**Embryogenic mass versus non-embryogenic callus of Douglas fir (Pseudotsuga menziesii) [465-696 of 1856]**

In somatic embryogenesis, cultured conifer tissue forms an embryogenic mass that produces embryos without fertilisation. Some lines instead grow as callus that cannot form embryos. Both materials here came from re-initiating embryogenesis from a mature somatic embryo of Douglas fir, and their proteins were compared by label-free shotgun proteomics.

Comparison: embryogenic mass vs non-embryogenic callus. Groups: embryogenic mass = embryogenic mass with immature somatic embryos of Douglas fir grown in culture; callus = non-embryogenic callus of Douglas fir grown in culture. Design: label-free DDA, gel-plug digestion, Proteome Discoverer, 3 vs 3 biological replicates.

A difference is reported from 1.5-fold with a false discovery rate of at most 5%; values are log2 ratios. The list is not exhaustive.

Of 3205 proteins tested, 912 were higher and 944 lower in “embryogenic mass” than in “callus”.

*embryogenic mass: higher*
• probable methyltransferase PMT17 isoform X1 (PSME_00034626-RA) [+2.9, 3/3 agree, q=0.02]
• phosphomethylpyrimidine synthase, chloroplastic isoform X1 (PSME_00004895-RA) [+2.9, 3/3 agree, q=0.004]
• 4-hydroxy-3-methylbut-2-enyl diphosphate reductase, chloroplastic-like (PSME_00002410-RA) [+2.8, 3/3 agree, q=0.005]
• DEAD-box ATP-dependent RNA helicase 20 (PSME_00017714-RA) [+2.8, 3/3 agree, q=0.009]
• Chaperone binding,ATPase activators (PSME_00011256-RA) [+2.8, 3/3 agree, q=0.0001]
• bifunctional glutamate/proline--tRNA ligase-like isoform X2 (PSME_00012694-RA) [+2.8, 3/3 agree, q=0.002]
• asparagine synthetase (PSME_00005604-RA) [+2.8, 3/3 agree, q=0.0001]
• remodeling and spacing factor 1 isoform X1 (PSME_00018260-RA) [+2.8, 3/3 agree, q=0.004]
• methionine S-methyltransferase (PSME_00022498-RA) [+2.8, 3/3 agree, q=0.0005]
• probable xyloglucan endotransglucosylase/hydrolase protein 7 (PSME_00048729-RA) [+2.8, 3/3 agree, q=0.0001]
• chloride conductance regulatory protein ICln (PSME_00038428-RA) [+2.8, 3/3 agree, q=0.001]
• dynamin-related protein 3A (PSME_00009106-RA) [+2.8, 3/3 agree, q=0.0003]
• topless-related protein 1 isoform X1 (PSME_00014297-RA) [+2.8, 3/3 agree, q=0.001]
• far upstream element-binding protein 1-like (PSME_00025892-RA) [+2.8, 3/3 agree, q=0.003]
• 40S ribosomal protein S13 (PSME_00021951-RA) [+2.8, 3/3 agree, q=0.0007]
• 40S ribosomal protein S4-3 (PSME_00000090-RA) [+2.8, 3/3 agree, q=0.002]
• MLP-like protein 423 (PSME_00031572-RA) [+2.8, 3/3 agree, q=0.003]
• serine carboxypeptidase-like 27 (PSME_00033735-RA) [+2.7, 3/3 agree, q=0.0004]
• probable inactive receptor kinase At1g48480 (PSME_00054694-RA) [+2.7, 3/3 agree, q=0.001]
• Endoplasmic reticulum vesicle transporter protein isoform 1 (PSME_00013615-RA) [+2.7, 3/3 agree, q=0.0002]
• 21 kDa protein (PSME_00048930-RA) [+2.7, 3/3 agree, q=0.003]
• probable rhamnose biosynthetic enzyme 1 (PSME_00018936-RA) [+2.7, 3/3 agree, q=0.0004]
• 60S ribosomal protein L18-2-like (PSME_00010533-RA) [+2.7, 3/3 agree, q=0.002]
• nucleolin (PSME_00029244-RA) [+2.7, 3/3 agree, q=0.001]
• GDSL esterase/lipase At4g16230 (PSME_00011170-RA) [+2.7, 3/3 agree, q=0.03]
• protein YLS2-like (PSME_00045839-RA) [+2.7, 3/3 agree, q=0.002]
• beta-amylase 1, chloroplastic (PSME_00048762-RA) [+2.7, 3/3 agree, q=0.0009]
• probable pre-mRNA-splicing factor ATP-dependent RNA helicase (PSME_00004225-RA) [+2.7, 3/3 agree, q=0.0005]
• PERQ amino acid-rich with GYF domain-containing protein 2, putative isoform 1 (PSME_00001596-RA) [+2.7, 3/3 agree, q=0.0003]
• vacuolar protein sorting-associated protein 32 homolog 2-like (PSME_00025641-RA) [+2.7, 3/3 agree, q=0.0007]
• glycine-rich RNA-binding protein 6, mitochondrial (PSME_00033320-RA) [+2.7, 3/3 agree, q=0.001]
• carbonic anhydrase 2-like (PSME_00004883-RA) [+2.6, 3/3 agree, q=0.0009]
• YTH domain-containing family protein 2 (PSME_00011787-RA) [+2.6, 3/3 agree, q=0.0005]
• COBRA-like protein 7 (PSME_00031742-RA) [+2.6, 3/3 agree, q=6e-05]
• UDP-glucose:glycoprotein glucosyltransferase (PSME_00003124-RA) [+2.6, 3/3 agree, q=0.0004]
• DEAD-box ATP-dependent RNA helicase 31-like (PSME_00013127-RA) [+2.6, 3/3 agree, q=0.0003]
• 40S ribosomal protein S8-like (PSME_00001605-RA) [+2.6, 3/3 agree, q=0.001]
• serine/arginine-rich-splicing factor SR34 (PSME_00015867-RA) [+2.6, 3/3 agree, q=0.01]
• brefeldin A-inhibited guanine nucleotide-exchange protein 2 (PSME_00031685-RA) [+2.6, 3/3 agree, q=0.002]
• S-adenosylmethionine synthase 1 (PSME_00025101-RA) [+2.6, 3/3 agree, q=0.0005]
• expansin-A1 (PSME_00000960-RA) [+2.6, 3/3 agree, q=0.02]
• aldo-keto reductase family 4 member C9 (PSME_00003734-RA) [+2.6, 3/3 agree, q=0.03]
• PUTATIVE TYPE 1 MEMBRANE family protein (PSME_00003890-RA) [+2.6, 3/3 agree, q=0.0008]
• splicing factor U2af large subunit B-like isoform X2 (PSME_00019467-RA) [+2.6, 3/3 agree, q=0.008]
• ALG-2 interacting protein X (PSME_00039587-RA) [+2.6, 3/3 agree, q=0.004]
• eukaryotic translation initiation factor 3 subunit C (PSME_00050511-RA) [+2.6, 3/3 agree, q=0.002]
• K1H5_HUMAN [+2.5, 3/3 agree, q=0.007]
• PSME_00055106-RA [+2.5, 3/3 agree, q=0.0003]
• ribonucleoside-diphosphate reductase large subunit isoform X2 (PSME_00019285-RA) [+2.5, 3/3 agree, q=0.008]
• eukaryotic translation initiation factor 3 subunit E-like (PSME_00011211-RA) [+2.5, 3/3 agree, q=0.04]
• NADP-dependent malic enzyme isoform X1 (PSME_00005832-RA) [+2.5, 3/3 agree, q=0.002]
• protein TOC75-3, chloroplastic (PSME_00018317-RA) [+2.5, 3/3 agree, q=0.0008]
• probable protein arginine N-methyltransferase 3 (PSME_00019910-RA) [+2.5, 3/3 agree, q=0.002]
• actin-like (PSME_00011991-RA) [+2.5, 3/3 agree, q=0.0002]
• 4-coumarate--CoA ligase 2 isoform X1 (PSME_00022177-RA) [+2.5, 3/3 agree, q=0.003]
• 60S ribosomal protein L8 (PSME_00005856-RA) [+2.5, 3/3 agree, q=0.0006]
• uridine kinase-like protein 1, chloroplastic (PSME_00020288-RA) [+2.5, 3/3 agree, q=0.02]
• coatomer subunit alpha-1 (PSME_00024193-RA) [+2.5, 3/3 agree, q=0.0004]
• DNA replication licensing factor MCM5 (PSME_00016514-RA) [+2.5, 3/3 agree, q=0.0006]
• eukaryotic translation initiation factor 4G (PSME_00015903-RA) [+2.5, 3/3 agree, q=0.006]
• UDP-N-acetylglucosamine diphosphorylase 1 (PSME_00004443-RA) [+2.5, 3/3 agree, q=0.003]
• threonine--tRNA ligase, mitochondrial (PSME_00013355-RA) [+2.4, 3/3 agree, q=0.002]
• eukaryotic translation initiation factor 3 subunit B-like (PSME_00023672-RA) [+2.4, 3/3 agree, q=0.0001]
• FAS-associated factor 2 (PSME_00042934-RA) [+2.4, 3/3 agree, q=0.004]
• embryonic protein DC-8-like (PSME_00007238-RA) [+2.4, 3/3 agree, q=0.002]
• U3 small nucleolar RNA-associated protein 18 homolog (PSME_00031431-RA) [+2.4, 3/3 agree, q=0.02]
• protein HOTHEAD-like (PSME_00050139-RA) [+2.4, 2/2 agree, q=0.01]
• cysteine proteinase RD19a-like (PSME_00029276-RA) [+2.4, 3/3 agree, q=4e-05]
• Uncharacterized protein TCM_006340 (PSME_00026338-RA) [+2.4, 3/3 agree, q=8e-05]
• P-loop containing nucleoside triphosphate hydrolases superfamily protein isoform 2 (PSME_00002804-RA) [+2.4, 3/3 agree, q=0.002]
• probable NAD(P)H dehydrogenase (quinone) FQR1-like 1 (PSME_00050055-RA) [+2.4, 3/3 agree, q=0.001]
• monodehydroascorbate reductase (PSME_00041823-RA) [+2.4, 2/2 agree, q=0.01]
• pyridoxal biosynthesis protein PDX2 (PSME_00000113-RA) [+2.4, 3/3 agree, q=0.0009]
• DAO-domain-containing protein (PSME_00019924-RA) [+2.4, 3/3 agree, q=0.007]
• developmentally-regulated G-protein 3 (PSME_00013743-RA) [+2.4, 3/3 agree, q=0.0006]
• protein argonaute 4B (PSME_00006858-RA) [+2.3, 3/3 agree, q=0.001]
• Tetratricopeptide repeat protein 1 (PSME_00037712-RA) [+2.3, 3/3 agree, q=0.02]
• catalytic, putative (PSME_00000653-RA) [+2.3, 3/3 agree, q=0.0002]
• LOW QUALITY PROTEIN: elongation factor Tu GTP-binding domain-containing protein 1 (PSME_00011285-RA) [+2.3, 3/3 agree, q=0.003]
• dolichyl-diphosphooligosaccharide--protein glycosyltransferase 48 kDa subunit (PSME_00002442-RA) [+2.3, 3/3 agree, q=0.0003]
• probable rhamnose biosynthetic enzyme 1 (PSME_00016131-RA) [+2.3, 3/3 agree, q=0.0001]
• RNA polymerase II degradation factor 1-like isoform X3 (PSME_00014007-RA) [+2.3, 3/3 agree, q=0.0003]
• 60S ribosomal protein L32-1 (PSME_00016744-RA) [+2.3, 3/3 agree, q=0.004]
• nucleolar and coiled-body phosphoprotein 1-like (PSME_00006462-RA) [+2.3, 3/3 agree, q=0.009]
• 60S ribosomal protein L13-1 (PSME_00045638-RA) [+2.3, 3/3 agree, q=0.002]
• hemiasterlin resistant protein 1 (PSME_00011968-RA) [+2.3, 3/3 agree, q=0.0001]
• eukaryotic translation initiation factor 3 subunit J-like isoform X2 (PSME_00005897-RA) [+2.3, 3/3 agree, q=0.003]
• UDP-glycosyltransferase 74F2-like (PSME_00041450-RA) [+2.3, 3/3 agree, q=0.007]
• signal peptide peptidase 1-like (PSME_00013335-RA) [+2.3, 3/3 agree, q=0.005]
• ubiquinol oxidase 1a, mitochondrial-like (PSME_00016277-RA) [+2.3, 3/3 agree, q=0.001]
• putative transcription elongation factor SPT5 homolog 1 (PSME_00000529-RA) [+2.3, 3/3 agree, q=0.009]
• superkiller viralicidic activity 2-like 2 (PSME_00022970-RA) [+2.3, 3/3 agree, q=0.0008]
• beta-adaptin-like protein A (PSME_00044312-RA) [+2.3, 3/3 agree, q=0.0004]

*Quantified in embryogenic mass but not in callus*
• desiccation-related protein clone PCC6-19-like (PSME_00034623-RA) [3/3 replicates]
• WD repeat-containing protein 82 (PSME_00053296-RA) [3/3 replicates]
• TPR repeat protein (PSME_00026992-RA) [3/3 replicates]
• eukaryotic peptide chain release factor subunit 1-3 (PSME_00006970-RA) [3/3 replicates]
• omega-hydroxypalmitate O-feruloyl transferase-like (PSME_00034882-RA) [3/3 replicates]
• acyl-coenzyme A oxidase 3, peroxisomal-like (PSME_00003030-RA) [3/3 replicates]
• Nucleotide-diphospho-sugar transferase family protein (PSME_00039681-RA) [3/3 replicates]
• RNA-binding protein PNO1 (PSME_00044099-RA) [3/3 replicates]
• beta-amylase 1, chloroplastic (PSME_00055970-RA) [3/3 replicates]
• ATP-dependent DNA helicase DDM1 (PSME_00000065-RA) [3/3 replicates]
• scopoletin glucosyltransferase-like (PSME_00056724-RA) [3/3 replicates]
• probable adenylate kinase 1, chloroplastic (PSME_00007380-RA) [3/3 replicates]
• protein SRG1 (PSME_00002845-RA) [3/3 replicates]
• protein ENHANCED DOWNY MILDEW 2 (PSME_00012360-RA) [3/3 replicates]
• histone H2B.3 (PSME_00009432-RA) [3/3 replicates]
• vegetative cell wall protein gp1 (PSME_00026699-RA) [3/3 replicates]
• protein SRG1-like (PSME_00034776-RA) [3/3 replicates]
• not_annotated (PSME_00021893-RA) [3/3 replicates]
• PSME_00031474-RA [3/3 replicates]
• uncharacterized hydrolase YNR064C-like (PSME_00017258-RA) [3/3 replicates]
• allantoate deiminase (PSME_00030435-RA) [3/3 replicates]
• protein NUCLEAR FUSION DEFECTIVE 4-like isoform X1 (PSME_00051441-RA) [3/3 replicates]
• LOW QUALITY PROTEIN: late embryogenesis abundant protein D-34 (PSME_00012432-RA) [3/3 replicates]
• DNA-directed RNA polymerase I subunit rpa49 (PSME_00012408-RA) [3/3 replicates]
• malate dehydrogenase, glyoxysomal (PSME_00001495-RA) [3/3 replicates]

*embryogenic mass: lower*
• probable cinnamyl alcohol dehydrogenase 1 (PSME_00054019-RA) [-3.4, 3/3 agree, q=0.01]
• homogentisate 1,2-dioxygenase (PSME_00051263-RA) [-3.4, 3/3 agree, q=0.0007]
• probable carboxylesterase 2 (PSME_00035833-RA) [-3.4, 2/2 agree, q=0.003]
• PSME_00053283-RA [-3.4, 3/3 agree, q=0.0004]
• protease Do-like 7 isoform X2 (PSME_00032965-RA) [-3.4, 3/3 agree, q=0.0005]
• endoglucanase 3-like isoform X1 (PSME_00013360-RA) [-3.4, 2/2 agree, q=0.006]
• alpha,alpha-trehalose-phosphate synthase (PSME_00053340-RA) [-3.4, 2/2 agree, q=0.004]
• putative formamidase C869.04 isoform X3 (PSME_00028556-RA) [-3.4, 3/3 agree, q=0.001]
• ATP-dependent chaperone ClpB (PSME_00000476-RA) [-3.3, 3/3 agree, q=3e-05]
• Uncharacterized protein isoform 2 (PSME_00033303-RA) [-3.3, 3/3 agree, q=0.001]
• universal stress protein A-like protein isoform X2 (PSME_00006428-RA) [-3.3, 3/3 agree, q=0.0005]
• anthocyanidin reductase (PSME_00046128-RA) [-3.3, 3/3 agree, q=0.0001]
• enhanced disease susceptibility protein (PSME_00034975-RA) [-3.3, 3/3 agree, q=9e-05]
• poly-A binding protein, putative (PSME_00019960-RA) [-3.3, 2/2 agree, q=0.0006]
• lipase-like PAD4 (PSME_00039391-RA) [-3.2, 3/3 agree, q=0.0001]
• GDSL esterase/lipase At1g09390 (PSME_00044855-RA) [-3.2, 3/3 agree, q=0.002]
• D-glycerate 3-kinase, chloroplastic (PSME_00003906-RA) [-3.2, 3/3 agree, q=0.005]
• peroxidase 12-like (PSME_00033200-RA) [-3.2, 2/2 agree, q=0.01]
• dipeptidyl-peptidase 5-like (PSME_00025376-RA) [-3.1, 3/3 agree, q=0.0005]
• Nucleolar RNA-binding Nop10p family protein (PSME_00047800-RA) [-3.1, 3/3 agree, q=0.0003]
• gibberellin 20-oxidase, putative (PSME_00050594-RA) [-3.1, 2/2 agree, q=0.006]
• GDSL esterase/lipase At4g01130 (PSME_00045070-RA) [-3.1, 3/3 agree, q=2e-05]
• 3-deoxy-manno-octulosonate cytidylyltransferase, mitochondrial-like (PSME_00017292-RA) [-3.1, 2/2 agree, q=0.0009]
• homocysteine S-methyltransferase 2 (PSME_00041977-RA) [-3.1, 3/3 agree, q=0.002]
• small heat shock protein, chloroplastic-like (PSME_00050078-RA) [-3.1, 2/2 agree, q=0.004]
• PSME_00023820-RA [-3.1, 2/2 agree, q=0.001]
• cinnamoyl-CoA reductase 1-like (PSME_00032578-RA) [-3.1, 3/3 agree, q=5e-05]
• 2-alkenal reductase (NADP(+)-dependent)-like (PSME_00042587-RA) [-3.1, 3/3 agree, q=0.03]
• non-symbiotic hemoglobin, putative (PSME_00006791-RA) [-3.1, 3/3 agree, q=6e-05]
• allene oxide cyclase 2, chloroplastic (PSME_00019358-RA) [-3.1, 3/3 agree, q=0.0002]
• probable polyamine oxidase 5 (PSME_00043255-RA) [-3.1, 3/3 agree, q=0.02]
• Phosphosulfolactate synthase (PSME_00031220-RA) [-3.1, 3/3 agree, q=0.0008]
• pathogenesis-related protein PR-4-like (PSME_00054279-RA) [-3.1, 3/3 agree, q=0.002]
• UDP-glycosyltransferase 74F2-like (PSME_00009823-RA) [-3.1, 3/3 agree, q=0.0006]
• thioredoxin-like protein AAED1, chloroplastic isoform X1 (PSME_00001370-RA) [-3.0, 2/2 agree, q=0.005]
• LOW QUALITY PROTEIN: probable inactive purple acid phosphatase 1 (PSME_00012141-RA) [-3.0, 3/3 agree, q=4e-05]
• dihydroflavonol-4-reductase-like (PSME_00007384-RA) [-3.0, 3/3 agree, q=0.001]
• serine carboxypeptidase-like 42 (PSME_00010402-RA) [-3.0, 3/3 agree, q=0.001]
• aldose 1-epimerase-like (PSME_00047298-RA) [-3.0, 3/3 agree, q=0.0001]
• PSME_00021394-RA [-3.0, 3/3 agree, q=8e-05]
• L-ascorbate peroxidase 2 (PSME_00002336-RA) [-3.0, 3/3 agree, q=2e-05]
• glutathione S-transferase F10-like (PSME_00010708-RA) [-3.0, 3/3 agree, q=0.004]
• probable receptor protein kinase TMK1 (PSME_00054912-RA) [-3.0, 3/3 agree, q=0.0004]
• alcohol dehydrogenase-like (PSME_00001072-RA) [-3.0, 3/3 agree, q=0.0005]
• dihydrofolate reductase-like (PSME_00028700-RA) [-2.9, 2/2 agree, q=0.002]
• L-ascorbate oxidase homolog (PSME_00018830-RA) [-2.9, 3/3 agree, q=3e-05]
• probable nucleoredoxin 1 (PSME_00047468-RA) [-2.9, 3/3 agree, q=0.002]
• monosaccharide-sensing protein 2 (PSME_00027444-RA) [-2.9, 3/3 agree, q=0.0002]
• tetraspanin-3 (PSME_00034007-RA) [-2.9, 3/3 agree, q=0.0008]
• lysosomal beta glucosidase-like (PSME_00009614-RA) [-2.9, 3/3 agree, q=7e-05]
• peroxidase 12-like (PSME_00048140-RA) [-2.9, 3/3 agree, q=0.0007]
• persulfide dioxygenase ETHE1 homolog, mitochondrial isoform X3 (PSME_00044729-RA) [-2.9, 2/2 agree, q=0.02]
• protein fluG isoform X3 (PSME_00040617-RA) [-2.9, 3/3 agree, q=0.0002]
• aldehyde dehydrogenase family 2 member B7, mitochondrial-like (PSME_00026199-RA) [-2.9, 2/2 agree, q=0.004]
• alpha-L-arabinofuranosidase 1 (PSME_00009571-RA) [-2.9, 3/3 agree, q=3e-05]
• putative 4-hydroxy-4-methyl-2-oxoglutarate aldolase 2 (PSME_00000594-RA) [-2.9, 3/3 agree, q=4e-05]
• sucrose synthase 3-like (PSME_00003878-RA) [-2.9, 3/3 agree, q=5e-05]
• monocopper oxidase-like protein SKU5 (PSME_00032139-RA) [-2.8, 3/3 agree, q=0.0004]
• alpha-L-fucosidase 2 (PSME_00011146-RA) [-2.8, 3/3 agree, q=0.01]
• uninformative (PSME_00011543-RA) [-2.8, 3/3 agree, q=0.001]
• cyclic phosphodiesterase (PSME_00031100-RA) [-2.8, 3/3 agree, q=0.0004]
• transportin-1-like isoform X2 (PSME_00015997-RA) [-2.8, 3/3 agree, q=0.002]
• NADP-dependent glyceraldehyde-3-phosphate dehydrogenase-like (PSME_00036395-RA) [-2.8, 3/3 agree, q=0.0001]
• peroxidase 12-like (PSME_00023917-RA) [-2.8, 3/3 agree, q=0.0002]
• universal stress protein A-like protein isoform X1 (PSME_00030126-RA) [-2.8, 3/3 agree, q=0.001]
• Nuclear transport factor 2 family protein, putative (PSME_00010666-RA) [-2.8, 3/3 agree, q=0.0005]
• PSME_00006535-RA [-2.8, 3/3 agree, q=3e-05]
• germin-like protein subfamily 1 member 1 (PSME_00052359-RA) [-2.8, 3/3 agree, q=0.0001]
• 50S ribosomal protein L13, chloroplastic (PSME_00032222-RA) [-2.7, 3/3 agree, q=0.006]
• expansin-like protein precursor (PSME_00002434-RA) [-2.7, 2/2 agree, q=0.05]
• PSME_00026772-RA [-2.7, 3/3 agree, q=0.005]
• 6,7-dimethyl-8-ribityllumazine synthase, chloroplastic (PSME_00052049-RA) [-2.7, 3/3 agree, q=0.01]
• stem-specific protein TSJT1-like (PSME_00003130-RA) [-2.7, 3/3 agree, q=2e-05]
• glycerophosphodiester phosphodiesterase GDPDL6 (PSME_00005428-RA) [-2.7, 3/3 agree, q=3e-05]
• CBS domain-containing protein CBSX3, mitochondrial-like (PSME_00006079-RA) [-2.7, 3/3 agree, q=9e-05]
• ribulose bisphosphate carboxylase small chain clone 512-like (PSME_00008089-RA) [-2.7, 3/3 agree, q=0.0001]
• protein disulfide oxidoreductase, putative (PSME_00026375-RA) [-2.7, 2/2 agree, q=0.0004]
• alpha,alpha-trehalose-phosphate synthase (PSME_00033948-RA) [-2.7, 3/3 agree, q=3e-05]
• beta-galactosidase 8 (PSME_00008386-RA) [-2.7, 3/3 agree, q=0.004]
• PSME_00013004-RA [-2.6, 3/3 agree, q=0.01]
• short-chain dehydrogenase reductase 2a-like (PSME_00006764-RA) [-2.6, 2/2 agree, q=0.03]
• haloacid dehalogenase-like hydrolase domain-containing protein 3 (PSME_00039171-RA) [-2.6, 3/3 agree, q=0.0001]
• extensin-2-like (PSME_00027058-RA) [-2.6, 3/3 agree, q=0.003]
• expansin-like A1 (PSME_00004400-RA) [-2.6, 3/3 agree, q=0.0004]
• aldose 1-epimerase (PSME_00032898-RA) [-2.6, 3/3 agree, q=0.008]
• DPP6 N-terminal domain-like protein (PSME_00042913-RA) [-2.6, 3/3 agree, q=0.001]
• Uncharacterized protein isoform 1 (PSME_00046317-RA) [-2.6, 3/3 agree, q=0.004]
• alcohol dehydrogenase-like (PSME_00022496-RA) [-2.6, 3/3 agree, q=0.009]
• protein RALF-like 33 (PSME_00037335-RA) [-2.6, 3/3 agree, q=0.003]
• cationic peroxidase 1-like (PSME_00047961-RA) [-2.6, 3/3 agree, q=0.003]
• alpha carbonic anhydrase 7-like (PSME_00007376-RA) [-2.6, 3/3 agree, q=0.0008]
• glutathione S-transferase F10-like (PSME_00039273-RA) [-2.6, 3/3 agree, q=0.002]
• probable aldo-keto reductase 4 (PSME_00045024-RA) [-2.6, 3/3 agree, q=0.0002]
• coproporphyrinogen-III oxidase 1, chloroplastic (PSME_00037059-RA) [-2.5, 3/3 agree, q=0.0002]

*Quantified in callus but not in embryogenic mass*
• beta-galactosidase 8 (PSME_00000673-RA) [3/3 replicates]
• UPF0051 protein ABCI8, chloroplastic (PSME_00030537-RA) [3/3 replicates]
• L-ascorbate oxidase homolog (PSME_00002690-RA) [3/3 replicates]
• hydroquinone glucosyltransferase-like (PSME_00052011-RA) [3/3 replicates]
• Bromo-adjacent domain-containing protein (PSME_00022637-RA) [3/3 replicates]
• glyceraldehyde-3-phosphate dehydrogenase B, chloroplastic (PSME_00026033-RA) [3/3 replicates]
• probable galactinol--sucrose galactosyltransferase 2 isoform X1 (PSME_00020650-RA) [3/3 replicates]
• benzyl alcohol O-benzoyltransferase-like (PSME_00054702-RA) [3/3 replicates]
• 1-aminocyclopropane-1-carboxylate oxidase 3 (PSME_00039022-RA) [3/3 replicates]
• 17.6 kDa class I heat shock protein 2-like (PSME_00053539-RA) [3/3 replicates]
• S-adenosylmethionine synthase 5 (PSME_00026579-RA) [3/3 replicates]
• uncharacterized oxidoreductase At1g06690, chloroplastic (PSME_00030926-RA) [3/3 replicates]
• 17.4 kDa class III heat shock protein (PSME_00055729-RA) [3/3 replicates]
• probable receptor-like protein kinase At1g67000 isoform X2 (PSME_00013700-RA) [3/3 replicates]
• Alpha/beta-Hydrolases superfamily protein (PSME_00007768-RA) [3/3 replicates]
• BAT2 domain-containing protein 1 (PSME_00021064-RA) [3/3 replicates]
• extensin-2 isoform X1 (PSME_00044840-RA) [3/3 replicates]
• LRX1, putative (PSME_00023454-RA) [3/3 replicates]
• non-specific phospholipase C4 isoform X1 (PSME_00052033-RA) [3/3 replicates]
• glutamine synthetase cytosolic isozyme (PSME_00014614-RA) [3/3 replicates]